A0A287S239 (Proteasome subunit alpha type) in Hordeum vulgare

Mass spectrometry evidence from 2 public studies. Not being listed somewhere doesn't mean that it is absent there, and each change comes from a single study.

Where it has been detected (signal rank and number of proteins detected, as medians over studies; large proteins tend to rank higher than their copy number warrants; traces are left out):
• shoot — no. 340 of 1800 (1 study)
• root — no. 370 of 1900 (1 study)
• root tip — no. 1500 of 3900 (1 study)